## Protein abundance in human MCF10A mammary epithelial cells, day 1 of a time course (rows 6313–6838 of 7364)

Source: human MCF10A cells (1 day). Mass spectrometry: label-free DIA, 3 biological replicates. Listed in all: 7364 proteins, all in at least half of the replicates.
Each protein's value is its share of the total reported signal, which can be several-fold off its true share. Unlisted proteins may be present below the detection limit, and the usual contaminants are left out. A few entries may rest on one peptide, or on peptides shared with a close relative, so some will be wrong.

gene	amount (ppm)	seen_in
CENPF	1	3/3
SPTY2D1	1	3/3
KIF15	0.99	3/3
ERICH1	0.99	3/3
KHDC4	0.99	3/3
EPM2A	0.99	3/3
GMEB2	0.99	3/3
TP53I11	0.99	3/3
C2orf69	0.98	3/3
TFAP4	0.98	3/3
SNX14	0.98	3/3
SPPL2B	0.98	3/3
TONSL	0.98	3/3
SCNN1A	0.98	3/3
WDR89	0.98	3/3
FHIP2B	0.98	3/3
PHF10	0.98	3/3
ALG8	0.98	3/3
RELB	0.98	3/3
N4BP3	0.98	2/3
AADACL3	0.97	3/3
SLITRK6	0.97	3/3
GALNT10	0.97	3/3
RP9	0.97	3/3
CHKB	0.97	3/3
ARHGEF17	0.97	2/3
FEZ2	0.97	3/3
GRB7	0.97	3/3
SUMO3	0.97	3/3
SHB	0.97	3/3
RBMX2	0.97	3/3
UGT1A6	0.97	3/3
NHEJ1	0.97	3/3
ORC1	0.97	3/3
C19orf47	0.96	3/3
HABP4	0.96	3/3
CEP76	0.96	3/3
CLN3	0.96	3/3
SLC17A5	0.96	3/3
EEF1AKMT1	0.95	3/3
KDM1B	0.95	3/3
USP40	0.95	3/3
ZFAND6	0.94	3/3
ANXA9	0.94	3/3
DCAF16	0.94	3/3
FOXA1	0.94	3/3
GRAMD1A	0.94	3/3
DHX35	0.94	3/3
SMG6	0.94	3/3
INPP5A	0.94	3/3
NBEAL1	0.94	3/3
RAB20	0.94	3/3
ZCCHC10	0.94	3/3
SLC2A9	0.93	3/3
PTCD2	0.93	3/3
EFEMP1	0.93	3/3
CLCA2	0.93	3/3
SDHAF4	0.93	3/3
CTSV	0.93	3/3
ANKRD29	0.93	3/3
LIN54	0.93	3/3
TSC1	0.92	3/3
IFIH1	0.92	3/3
ANTKMT	0.92	3/3
ZNF24	0.92	3/3
MAN2C1	0.92	3/3
PPFIA3	0.92	3/3
C1QTNF3	0.92	3/3
RNF185	0.92	3/3
USP33	0.92	3/3
UNK	0.92	3/3
KCTD5	0.91	3/3
PHLDA3	0.91	3/3
POLG2	0.91	3/3
LMBR1	0.91	3/3
GNAO1	0.91	3/3
ABHD6	0.91	3/3
RASA3	0.91	3/3
EML1	0.91	3/3
PLXNA3	0.91	3/3
ST7	0.91	3/3
TRPT1	0.9	2/3
ANKRD27	0.9	3/3
PRELID3B	0.9	3/3
ZC2HC1A	0.9	3/3
MUL1	0.9	3/3
CWC25	0.9	3/3
SLC7A6OS	0.9	3/3
HDGFL3	0.9	3/3
OXLD1	0.9	3/3
VHL	0.9	3/3
HSP90AA4P	0.89	3/3
OCLN	0.89	3/3
SLC39A11	0.89	3/3
ZNF217	0.89	3/3
CENPE	0.89	3/3
FAM234A	0.89	3/3
PKIG	0.88	3/3
IREB2	0.88	3/3
TMEM131	0.88	3/3
TBC1D13	0.88	3/3
WWP2	0.88	3/3
CYSTM1	0.88	3/3
PTAR1	0.88	3/3
ZDHHC20	0.88	3/3
NTAQ1	0.88	3/3
JUN	0.87	3/3
MAFF	0.87	3/3
ARHGAP8	0.87	3/3
RASEF	0.87	2/3
TCEAL3	0.87	3/3
ZNF428	0.87	3/3
TSPAN15	0.87	3/3
AZGP1	0.86	3/3
COPS9	0.86	2/3
COX7B	0.86	3/3
EZH2	0.86	3/3
ROGDI	0.86	3/3
VKORC1	0.86	3/3
NDUFC1	0.85	3/3
ARLN	0.85	3/3
TTC13	0.85	3/3
TSEN2	0.84	3/3
TMEM59	0.84	3/3
LETMD1	0.84	3/3
DSCC1	0.84	3/3
CASTOR2	0.83	3/3
NABP1	0.83	3/3
COA1	0.83	3/3
CASC3	0.83	3/3
SAMD8	0.82	3/3
LETM2	0.82	3/3
DVL3	0.82	3/3
METTL8	0.82	3/3
B4GALT3	0.82	3/3
DHDDS	0.82	3/3
LENG1	0.82	3/3
CLSPN	0.81	3/3
RASSF8	0.81	3/3
SNX30	0.81	3/3
ACAD11	0.81	3/3
TRIM41	0.81	3/3
APH1A	0.81	3/3
TAX1BP1	0.81	3/3
ADARB1	0.81	3/3
DYNC2H1	0.81	3/3
MFSD1	0.81	3/3
SLC37A2	0.8	2/3
FBXO45	0.8	3/3
KDELR2	0.8	3/3
C19orf53	0.8	3/3
BUB1	0.8	3/3
RSBN1L	0.8	3/3
CHTF8	0.8	3/3
CLIC3	0.8	3/3
N4BP1	0.8	3/3
CLDN3	0.79	3/3
SLC35D1	0.79	3/3
CNPY4	0.79	3/3
CFB	0.79	3/3
GMEB1	0.79	3/3
RUSC1	0.79	3/3
DPAGT1	0.79	3/3
CDKN1B	0.78	3/3
SUSD2	0.78	2/3
TMEM9B	0.78	3/3
PLBD1	0.78	2/3
PRKAB2	0.78	3/3
PLSCR1	0.78	3/3
LYSMD1	0.78	3/3
EXO1	0.78	3/3
LRRC20	0.78	3/3
SDHD	0.77	3/3
FAM210B	0.77	3/3
GPCPD1	0.77	3/3
MUCL1	0.77	3/3
MAML1	0.77	3/3
HSD11B2	0.77	3/3
PARS2	0.76	3/3
STIM2	0.76	3/3
ATG4C	0.76	3/3
FAM168A	0.75	3/3
TYW5	0.75	3/3
LHFPL2	0.75	3/3
PI4K2B	0.75	3/3
IFT57	0.75	3/3
ATG4A	0.75	3/3
CDC42EP3	0.75	3/3
NBPF19/NBPF12/NBPF11	0.75	3/3
TPCN1	0.75	3/3
MTMR10	0.75	3/3
FOXP4	0.75	3/3
LTBP1	0.75	3/3
PLPP6	0.75	3/3
MED13L	0.75	3/3
LMBRD2	0.74	3/3
ZCCHC9	0.74	3/3
CRMP1	0.74	3/3
AFM	0.74	3/3
TSPAN4	0.74	3/3
NFRKB	0.74	3/3
FADS3	0.74	3/3
NUMA1	0.74	3/3
DCAF11	0.74	3/3
COX11	0.73	3/3
RNF5	0.73	3/3
PTPN3	0.73	3/3
STN1	0.73	3/3
FBH1	0.73	3/3
MANBA	0.73	3/3
MECOM	0.73	3/3
CCDC117	0.73	3/3
AMACR	0.73	3/3
TGM2	0.73	3/3
TRMT2B	0.73	3/3
NFKBIE	0.73	3/3
ADA2	0.73	3/3
IQSEC2	0.73	3/3
NDEL1	0.73	3/3
VRK3	0.72	3/3
WWP1	0.72	3/3
FITM2	0.72	3/3
MITD1	0.72	3/3
GTF2H5	0.72	3/3
GPAM	0.72	3/3
PMS1	0.71	3/3
TMEM30B	0.71	3/3
LAMA4	0.71	3/3
B4GALT4	0.71	3/3
MED25	0.71	3/3
KANSL3	0.71	3/3
ADCK1	0.71	3/3
PPP1R16A	0.71	3/3
TMEM35B	0.7	3/3
MBD4	0.7	3/3
MAP2	0.7	3/3
DOK1	0.7	3/3
CSF3	0.7	2/3
MAP3K11	0.7	3/3
FLCN	0.69	3/3
TMEM63C	0.69	3/3
CYB561	0.69	3/3
SYTL2	0.69	3/3
FAM20C	0.69	3/3
AP5Z1	0.69	3/3
CEP78	0.69	3/3
TSC22D1	0.69	3/3
BCL2	0.69	2/3
PEX1	0.69	3/3
HLA-E	0.69	3/3
PTPRS	0.69	3/3
ACTN3	0.69	3/3
MSRB3	0.69	3/3
CAMKK1	0.69	3/3
JMJD4	0.68	3/3
R3HDM4	0.68	3/3
GATA3	0.68	3/3
CUEDC2	0.68	3/3
NEMP1	0.68	3/3
FDX2	0.67	3/3
PAXIP1	0.67	3/3
PIK3C2B	0.67	3/3
C11orf52	0.67	3/3
ICA1	0.67	3/3
CITED4	0.67	3/3
SUPT3H	0.66	3/3
SLC25A39	0.66	3/3
NGRN	0.66	3/3
KMT2D	0.66	3/3
ZCCHC3	0.66	3/3
SAP30	0.65	3/3
FHIT	0.65	3/3
SPATA33	0.65	3/3
SRSF8	0.65	3/3
GJB3	0.65	3/3
KLF13	0.65	3/3
NEURL4	0.65	3/3
RGS20	0.65	3/3
OMA1	0.64	3/3
TADA1	0.64	3/3
TAF12	0.64	3/3
HECTD4	0.64	3/3
MTFR1L	0.64	3/3
MON1B	0.64	3/3
SPAG9	0.64	3/3
FXYD3	0.64	3/3
HMSD	0.64	3/3
DTWD2	0.63	3/3
ITPRIPL2	0.63	3/3
LRP1	0.63	3/3
YEATS2	0.63	3/3
OGFRL1	0.63	3/3
ATL1	0.63	3/3
MSL1	0.62	3/3
DGKQ	0.62	3/3
C1QTNF6	0.62	3/3
BPGM	0.62	3/3
RBKS	0.62	3/3
DUSP22	0.62	3/3
ZDHHC17	0.62	3/3
PIGM	0.62	3/3
CHEK2	0.62	3/3
ERVMER34-1	0.62	3/3
UBE2E3	0.62	3/3
NPDC1	0.62	3/3
ANKRD46	0.62	3/3
HAUS7	0.62	3/3
TEAD3	0.61	3/3
REPIN1	0.61	3/3
BMAL1	0.61	3/3
GIGYF1	0.61	3/3
NTAN1	0.61	3/3
KHDRBS3	0.61	3/3
PER1	0.61	3/3
BLTP3B	0.61	3/3
DGUOK	0.61	3/3
ARHGEF4	0.6	3/3
SVIP	0.6	2/3
COBL	0.6	3/3
ASXL2	0.6	3/3
PPT2	0.6	3/3
SLC6A6	0.6	3/3
PIGX	0.6	3/3
NRCAM	0.6	3/3
COX10	0.6	3/3
ANKMY2	0.59	3/3
STON2	0.59	3/3
KBTBD2	0.59	3/3
DCAF10	0.59	3/3
SULF2	0.59	2/3
CCNT2	0.58	3/3
ZCCHC17	0.58	3/3
ZC3H12C	0.58	3/3
GLIPR2	0.58	3/3
PBX1	0.58	3/3
NDFIP2	0.58	3/3
DBNDD1	0.58	3/3
ZNF99	0.58	3/3
DGCR8	0.58	3/3
ROMO1	0.58	3/3
ESPN	0.58	2/3
MINDY1	0.58	3/3
SLC25A29	0.58	3/3
POLD4	0.58	3/3
KBTBD7	0.58	2/3
SLC67A1	0.58	3/3
INO80C	0.57	3/3
RBFA	0.57	3/3
TLK1	0.57	3/3
RAB31	0.57	3/3
IGFBP5	0.57	2/3
CHN1	0.57	3/3
DMD	0.57	3/3
MCEE	0.57	3/3
SLC25A21	0.57	3/3
FKBP7	0.56	3/3
GDA	0.56	2/3
BMP1	0.56	3/3
XPA	0.56	3/3
NBR1	0.56	2/3
KIZ	0.56	3/3
ATF2	0.56	3/3
SIN3B	0.56	3/3
TTC7A	0.56	3/3
ZER1	0.56	3/3
IRF5	0.56	3/3
ABCA2	0.55	3/3
CEP44	0.55	3/3
HNMT	0.55	3/3
DSN1	0.55	3/3
OGFOD2	0.55	3/3
MIGA1	0.55	3/3
ZNF143	0.55	3/3
EIF5A2	0.55	3/3
DTWD1	0.55	3/3
HIVEP2	0.54	3/3
CHST12	0.54	3/3
CEBPZOS	0.54	3/3
CENPK	0.54	3/3
NAPB	0.54	2/3
PIKFYVE	0.54	3/3
STRADA	0.54	3/3
GNPTG	0.54	3/3
SELENOW	0.54	2/3
SS18L2	0.54	3/3
ORAI1	0.54	3/3
CHD6	0.53	3/3
DAPP1	0.53	2/3
TRAPPC14	0.53	3/3
PODXL2	0.53	3/3
TNRC6A	0.53	3/3
MZT2A	0.53	3/3
TCEAL1	0.53	2/3
FBXW8	0.53	3/3
PITPNM3	0.52	3/3
TFDP3	0.52	3/3
SLC25A26	0.52	3/3
MTCL2	0.52	3/3
RAP1GAP	0.52	3/3
KRIT1	0.51	3/3
FAM111A	0.51	3/3
ANAPC13	0.51	3/3
USP30	0.51	3/3
ENGASE	0.51	3/3
BRMS1L	0.51	2/3
ZBTB10	0.51	3/3
SMPD2	0.51	3/3
MYO1G	0.51	3/3
HERC2P3	0.51	3/3
RPUSD1	0.5	3/3
TBC1D20	0.5	3/3
PCNT	0.5	3/3
EEIG2	0.5	3/3
DCAF6	0.5	3/3
ERCC1	0.5	3/3
RPAP2	0.49	3/3
NCOA7	0.49	3/3
PSCA	0.49	3/3
BNC1	0.49	3/3
LUM	0.49	2/3
COL18A1	0.49	3/3
PPIP5K1	0.49	3/3
ATP11B	0.49	3/3
C18orf21	0.49	3/3
FHL1	0.49	3/3
FBXL15	0.48	3/3
AHDC1	0.48	3/3
MAN2B2	0.48	3/3
CAMKMT	0.48	3/3
NRDE2	0.48	3/3
CHKA	0.48	3/3
GABPB1	0.48	3/3
PPP1R37	0.48	3/3
GATAD1	0.48	3/3
TRPC4AP	0.48	3/3
TMEM231	0.47	3/3
C1orf174	0.47	3/3
MT2A	0.47	3/3
TMTC4	0.47	3/3
TMEM62	0.47	3/3
UST	0.47	3/3
ADAT3	0.47	3/3
PACSIN1	0.47	3/3
INO80	0.46	3/3
TBCEL	0.46	3/3
DYNC2I2	0.46	3/3
MRS2	0.46	3/3
SH3BGRL2	0.46	3/3
FAM13A	0.46	2/3
QSER1	0.46	3/3
TFPI	0.46	3/3
TTC12	0.46	3/3
PJA2	0.46	3/3
PRAF2	0.45	3/3
ARFRP1	0.45	3/3
PGM5	0.45	3/3
LDB1	0.45	3/3
AKR7A3	0.45	3/3
RNF145	0.45	3/3
ZBTB33	0.45	3/3
ZNF579	0.45	3/3
TPST2	0.45	3/3
NUS1	0.45	3/3
PITPNC1	0.45	3/3
ZNF131	0.44	3/3
MAGED1	0.44	3/3
NSD1	0.44	3/3
IFT46	0.44	3/3
BRD9	0.44	3/3
LMTK2	0.44	3/3
WHR1	0.44	3/3
ZNF629	0.44	3/3
ATP5MF	0.44	2/3
RNF115	0.44	3/3
TAF2	0.44	3/3
NUDT18	0.44	3/3
TRMT13	0.43	3/3
B3GLCT	0.43	3/3
ALG12	0.43	3/3
PEX26	0.43	3/3
FLVCR1	0.43	3/3
TAF9B	0.43	3/3
AMPD3	0.43	3/3
ABCA3	0.43	3/3
EXT1	0.42	3/3
TRIM59	0.42	2/3
EIF4EBP2	0.42	3/3
ZNF525/ZNF813	0.42	3/3
SLC16A7	0.42	3/3
CEP85	0.42	3/3
POLR3H	0.42	3/3
SLC9A7	0.42	3/3
UBXN2A	0.42	3/3
TENT2	0.42	3/3
ABHD17C	0.42	3/3
YAE1	0.41	3/3
SLC36A1	0.41	3/3
SNX19	0.41	3/3
PIAS3	0.41	3/3
FAP	0.41	3/3
KDM4A	0.41	3/3
CYP4V2	0.41	3/3
RPS6KC1	0.41	3/3
TNIK	0.41	3/3
CDYL2	0.41	3/3
TRAF4	0.4	3/3
ENTR1	0.4	3/3
CELSR2	0.4	3/3
GTPBP8	0.4	3/3
FANCL	0.4	3/3
FBRS	0.4	3/3
SNAP47	0.39	3/3
MT-ATP8	0.39	3/3
MAP4K2	0.39	3/3
ARL14EP	0.39	3/3
ATP6V0A4	0.39	3/3
SMIM11	0.39	3/3
SYT7	0.39	3/3
SINHCAF	0.39	3/3
PLCB4	0.38	3/3
KDM4B	0.38	3/3
ZNF511	0.38	3/3
ITGB2	0.38	3/3
TEFM	0.38	3/3
SFT2D3	0.38	3/3
POF1B	0.38	2/3